NAPA (Alpha-soluble NSF attachment protein), Bos taurus

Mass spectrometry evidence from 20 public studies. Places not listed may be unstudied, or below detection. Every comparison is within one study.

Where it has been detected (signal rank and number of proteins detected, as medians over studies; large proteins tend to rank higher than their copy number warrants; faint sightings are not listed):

• embryo [no. 200 of 1700 (1 study)]
• arcuate nucleus [no. 370 of 4300 (1 study)]
• granulosa cells [no. 410 of 4100 (1 study)]
• rumen epithelium [no. 360 of 3000 (1 study)]
• 4-6 cell embryo [no. 320 of 1600 (1 study)]
• 8-12 cell embryo [no. 320 of 1600 (1 study)]
• anterior pituitary [no. 550 of 3800 (1 study)]
• corpus luteum [no. 380 of 1700 (1 study)]
• kidney [no. 680 of 5200 (1 study)]
• cerebral cortex [no. 370 of 1200 (1 study)]
• milk somatic cells [no. 450 of 1500 (1 study)]
• oocytes [no. 360 of 840 (1 study)]
• blastocyst [no. 590 of 2000 (1 study)]
• testis [no. 1000 of 4400 (1 study)]
• endometrial epithelial cells [no. 940 of 1700 (1 study)]
• sperm [no. 1300 of 2500 (1 study)]
• myoblasts [no. 3300 of 4800 (1 study)]

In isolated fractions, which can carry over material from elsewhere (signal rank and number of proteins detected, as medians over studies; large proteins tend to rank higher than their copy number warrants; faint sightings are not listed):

• lens cortex, insoluble fraction [no. 140 of 1200 (1 study)]
• seminal plasma, extracellular vesicles [no. 180 of 1800 (1 study)]
• BL20 cells, extracellular vesicles (Bos taurus with Theileria annulata) [no. 190 of 810 (1 study)]
• lens cortex, soluble fraction [no. 180 of 710 (1 study)]
• rod outer segments, membranes [no. 580 of 2900 (1 study)]

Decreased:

• estrous cycle day >18 vs day 13-17 (regression) — corpus luteum of German Fleckvieh dairy cows — 1.7× (n=8)

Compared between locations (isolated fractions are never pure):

• endometrium vs oviduct — Bos taurus decellularized extracellular matrix — 1.7× higher (n=10)